CNOT11 CCR4-NOT transcription complex subunit 11 in Homo sapiens (entries 1 to 175 of 351)

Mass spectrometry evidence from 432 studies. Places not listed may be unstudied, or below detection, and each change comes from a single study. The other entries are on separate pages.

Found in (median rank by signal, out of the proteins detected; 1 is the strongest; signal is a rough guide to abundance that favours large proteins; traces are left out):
cultured cancer cells; no. 1600 of 8300 (1 study)
soleus muscle; no. 1600 of 5800 (1 study)
K029A cells; no. 2000 of 6300 (1 study)
VCaP cells; no. 2100 of 6300 (2 studies, 1700 to 2600)
organotypic epidermis; no. 2200 of 6700 (1 study)
lymphoma cell lines; no. 2700 of 9100 (1 study)
RC-K8 cells; no. 2600 of 7800 (1 study)
SaOS-2 cells; no. 2200 of 5400 (2 studies, 1200 to 3100)
KM12 cells; no. 2400 of 6700 (1 study)
2-cell embryo; no. 2400 of 6100 (1 study)
skin fibroblasts; no. 2400 of 5700 (3 studies, 2300 to 6200)
testis; no. 2500 of 5700 (1 study)
A673 cells; no. 2600 of 6300 (1 study)
OCI-Ly1 cells; no. 3000 of 7900 (1 study)
COR-L24 cells; no. 3100 of 8500 (1 study)
Ramos cells; no. 2700 of 6600 (3 studies, 2600 to 3800)
patient-derived glioblastoma cells; no. 2200 of 4100 (1 study)
LPS141 cells; no. 2800 of 6600 (1 study)
Merkel cell carcinoma xenograft tumor (Homo sapiens with Mus musculus); no. 3600 of 11000 (1 study)
embryonic stem cells; no. 2900 of 7200 (5 studies, 2400 to 3900)
endometrium; no. 2200 of 4000 (1 study)
mesenchymal stem cells; no. 2800 of 6300 (1 study)
CD4+ CAR-T cells; no. 2500 of 5100 (1 study)
Kasumi-1 cells; no. 2400 of 4500 (2 studies, 1600 to 3200)
tonsil; no. 2600 of 5000 (1 study)
LM2 cells; no. 3100 of 7100 (1 study)
SCC13 cells; no. 2400 of 4400 (1 study)
MRC-5 cells (Homo sapiens with Simian adenovirus Y25 with Severe acute respiratory syndrome coronavirus 2); no. 2900 of 5900 (1 study)
Flp-In T-REx 293 cells; no. 3400 of 8300 (1 study)
teratoma; no. 2200 of 3400 (1 study)
NCI-H292 cells; no. 2900 of 6000 (1 study)
JJN-3 cells; no. 3500 of 8400 (1 study)
A549 cells (Homo sapiens with Human adenovirus C serotype 5); no. 2800 of 5600 (1 study)
HMy2.C1R cells; no. 3400 of 7700 (1 study)
intestinal epithelial cell monolayers; no. 2800 of 5500 (1 study)
PLB-985 cells; no. 3000 of 5900 (1 study)
HAP1 cells; no. 3200 of 7100 (9 studies, middle half 3000 to 4600)
Ewing sarcoma cells; no. 3300 of 7300 (1 study)
KM12C cells; no. 3200 of 6800 (1 study)
NT2-D1 cells; no. 2700 of 4800 (1 study)
tumor; no. 3100 of 6200 (1 study)
EBC-1 cells; no. 3300 of 7100 (1 study)
Calu-3 cells; no. 3400 of 7400 (2 studies, 2600 to 4100)
MRC-5 cells; no. 3000 of 5900 (1 study)
Flp-In 293 cells; no. 3400 of 7700 (1 study)
SW1463 cells; no. 3600 of 8600 (1 study)
Huh7 cells (Homo sapiens with MERS coronavirus); no. 3300 of 6900 (1 study)
MM.1S cells; no. 3300 of 6800 (5 studies, 2400 to 4100)
prostate cancer cells; no. 3900 of 9600 (1 study)
PANC-1 cells; no. 3600 of 8400 (3 studies, 3300 to 4300)
A2780 cells; no. 3400 of 7600 (2 studies)
Huh7 cells (Homo sapiens with SARS coronavirus); no. 3200 of 6500 (1 study)
THP-1 cells; no. 3100 of 6100 (9 studies, middle half 3000 to 3200)
A549 cells (Homo sapiens with Simian adenovirus Y25 with Severe acute respiratory syndrome coronavirus 2); no. 3200 of 6400 (1 study)
OECM-1 cells; no. 3200 of 6700 (1 study)
cerebral organoids; no. 3500 of 7500 (3 studies, 2600 to 4100)
NCI-H929 cells; no. 3700 of 8500 (1 study)
293T cells (Homo sapiens with Severe acute respiratory syndrome coronavirus 2); no. 3500 of 7600 (1 study)
293T cells; no. 3500 of 7600 (1 study)
T47D cells; no. 2400 of 3800 (1 study)
embryoid bodies; no. 3400 of 7200 (1 study)
A1847 cells; no. 2700 of 4400 (1 study)
MDA-MB-415 cells; no. 2500 of 4000 (1 study)
PNT1A cells; no. 2900 of 5300 (1 study)
U2OS cells; no. 3400 of 7000 (8 studies, middle half 2800 to 4300)
MUTZ-3 cells; no. 2600 of 4200 (1 study)
HPAC cells; no. 3200 of 6100 (1 study)
EOL-1 cells; no. 3100 of 5900 (1 study)
PSN1 cells; no. 3800 of 8900 (1 study)
iPSC-derived macrophages; no. 3900 of 9100 (1 study)
Huh7 cells (Homo sapiens with Severe acute respiratory syndrome coronavirus 2); no. 3600 of 7600 (1 study)
induced pluripotent stem cells; no. 3600 of 7800 (12 studies, middle half 3300 to 4300)
HEL cells; no. 3000 of 5500 (1 study)
HL-60 cells; no. 3100 of 5700 (3 studies, 2100 to 3400)
H4 cells; no. 3000 of 5100 (1 study)
SKOV3-IP1 cells; no. 3300 of 6300 (1 study)
KG-1 cells; no. 3200 of 6000 (1 study)
T-REx-293 cells; no. 3500 of 7100 (2 studies, 3000 to 4000)
NB4 cells; no. 3200 of 6000 (1 study)
HEL92.1.7 cells; no. 3200 of 5800 (1 study)
HT-29 cells; no. 3800 of 8300 (4 studies, 2800 to 5000)
brain endothelial cells; no. 3900 of 8500 (1 study)
OPM-2 cells; no. 3800 of 8100 (1 study)
MOLT-4 cells; no. 3100 of 5600 (2 studies, 3100 to 3200)
ovarian tumor; no. 3600 of 7300 (3 studies, 2000 to 4100)
pluripotent stem cells; no. 3200 of 5600 (1 study)
MV4-11 cells; no. 3500 of 7000 (4 studies, 3500 to 3700)
MCF7 and T47D cells; no. 3600 of 7400 (1 study)
SET-2 cells; no. 3300 of 5900 (1 study)
ML-2 cells; no. 3200 of 5800 (1 study)
aortic endothelial cells; no. 4000 of 8600 (1 study)
DAOY cells; no. 3600 of 7000 (1 study)
KM12SM cells; no. 3500 of 6700 (1 study)
KG-1a cells; no. 3300 of 6000 (1 study)
GP2d cells; no. 3500 of 6700 (1 study)
pelvis bone marrow; no. 3200 of 5500 (1 study)
ME-1 cells; no. 3300 of 5800 (1 study)
ARPE-19 cells; no. 3900 of 8300 (1 study)
cardiac endothelial cells; no. 4000 of 8400 (1 study)
1321N1 cells; no. 4500 of 11000 (1 study)
Hep3B2.1-7 cells; no. 3500 of 6600 (1 study)
Huh7 cells; no. 3800 of 7600 (7 studies, 2900 to 4300)
SEM cells; no. 3900 of 8100 (1 study)
cancer cell lines; no. 3600 of 6900 (2 studies, 3400 to 3900)
Caco-2 cells (Homo sapiens with Severe acute respiratory syndrome coronavirus 2); no. 3400 of 5900 (2 studies, 2800 to 3900)
HMC3 cells; no. 3900 of 8100 (2 studies, 3700 to 4100)
Jurkat cells; no. 3600 of 6700 (12 studies, middle half 3000 to 4300)
T24 cells; no. 3800 of 7700 (2 studies, 3700 to 4000)
lung endothelial cells; no. 4000 of 8500 (1 study)
peripheral blood leukemia cells; no. 3300 of 5600 (3 studies, 3300 to 3400)
TIG-3 cells; no. 3600 of 6700 (1 study)
HCT116 cells; no. 3600 of 6700 (15 studies, middle half 3100 to 4100)
kidney tubular epithelial cells; no. 4200 of 9200 (1 study)
enteroids; no. 3500 of 6300 (1 study)
HEK293 cells; no. 3700 of 7100 (25 studies, middle half 3500 to 4300)
iPSC-derived neurons; no. 3800 of 7500 (4 studies, 2500 to 4800)
naive pluripotent stem cells; no. 2900 of 4300 (1 study)
HEK293 Flp-In cells; no. 4100 of 8400 (1 study)
D283 Med cells; no. 4300 of 9600 (1 study)
kidney endothelial cells; no. 4100 of 8500 (1 study)
HUVEC; no. 4100 of 8500 (3 studies, 3900 to 4900)
HT-1080 cells; no. 4100 of 8500 (2 studies, 3800 to 4400)
K562 cells; no. 3500 of 6200 (17 studies, middle half 3000 to 4000)
TT cells; no. 4000 of 8100 (1 study)
liver endothelial cells; no. 4100 of 8400 (1 study)
A549 cells (Homo sapiens with Influenza A virus); no. 4100 of 8600 (3 studies, 3300 to 5200)
peripheral blood AML blasts; no. 3300 of 5500 (1 study)
SIG-M5 cells; no. 3400 of 5800 (1 study)
leukemic stem/progenitor cells; no. 3900 of 7800 (1 study)
HEK293T cells; no. 3500 of 6300 (25 studies, middle half 3000 to 4100)
UT-7 cells; no. 3400 of 5900 (1 study)
SD-1 cells; no. 3400 of 5700 (1 study)
mobilized peripheral blood CD34+ cells; no. 4100 of 8300 (1 study)
HepG2 cells; no. 4000 of 8000 (10 studies, middle half 3900 to 4800)
A549-ACE2 cells; no. 3300 of 5400 (2 studies, 3000 to 3600)
CD4+ T cells; no. 4000 of 7700 (2 studies, 3900 to 4000)
HUVEC-CS cells; no. 3500 of 5900 (1 study)
umbilical vein endothelial cells; no. 3500 of 5900 (3 studies, 2300 to 3500)
vertebra bone marrow; no. 3300 of 5400 (1 study)
blood outgrowth endothelial cells; no. 4100 of 8300 (1 study)
OVCAR-8 cells; no. 3600 of 6300 (2 studies, 3300 to 3900)
MEG-01 cells; no. 3900 of 7300 (2 studies, 3800 to 4000)
RKO cells; no. 3800 of 7100 (4 studies, 3300 to 4600)
PC-3 cells; no. 3700 of 6600 (8 studies, middle half 2900 to 4700)
OCI-AML3 cells; no. 3300 of 5200 (2 studies, 3000 to 3600)
CD4+CCR6+ T cells; no. 3200 of 5000 (1 study)
jejunal enteroids; no. 3800 of 6700 (1 study)
prostate cancer organoids; no. 3900 of 7100 (1 study)
A375 cells; no. 4100 of 8000 (5 studies, 3800 to 4500)
A549-ACE2 cells (Homo sapiens with Severe acute respiratory syndrome coronavirus 2); no. 3400 of 5400 (2 studies, 3100 to 3700)
SU.86.86 cells; no. 4100 of 7900 (1 study)
OCI-AML2 cells; no. 3600 of 6100 (1 study)
U-937 cells; no. 3600 of 6100 (4 studies, 2700 to 4000)
OCI-AML5 cells; no. 3600 of 5900 (1 study)
aortic smooth muscle cells; no. 3400 of 5300 (1 study)
KYSE-270 cells; no. 4200 of 8300 (1 study)
RPE1 cells; no. 3300 of 5100 (2 studies, 3000 to 3600)
BT-20 cells; no. 3600 of 6000 (2 studies, 2800 to 4400)
RS4;11 cells; no. 3500 of 5800 (1 study)
SW480 cells; no. 4000 of 7400 (6 studies, 3000 to 5000)
germinal vesicle oocytes; no. 3600 of 6000 (1 study)
LM3 cells; no. 3400 of 5300 (1 study)
iPSC-derived cardiac cells; no. 3900 of 6800 (1 study)
jejunal mucosa; no. 3800 of 6400 (1 study)
A549 cells; no. 4200 of 8100 (8 studies, middle half 3800 to 4600)
THP-1 macrophages; no. 3500 of 5500 (4 studies, 3100 to 4800)
HaCaT cells; no. 4300 of 8400 (3 studies, 3900 to 4800)
LS180 cells; no. 4900 of 11000 (1 study)
SCaBER cells; no. 3400 of 5400 (1 study)
NB1 cells; no. 4300 of 8300 (2 studies, 3900 to 4700)
NALM-6 cells; no. 4200 of 8100 (1 study)
T-ALL cells; no. 4100 of 7500 (1 study)
SH-SY5Y cells; no. 4200 of 8000 (10 studies, middle half 3900 to 4800)
LP-1 cells; no. 4300 of 8100 (1 study)
SW620 cells; no. 4000 of 7300 (2 studies, 3300 to 4800)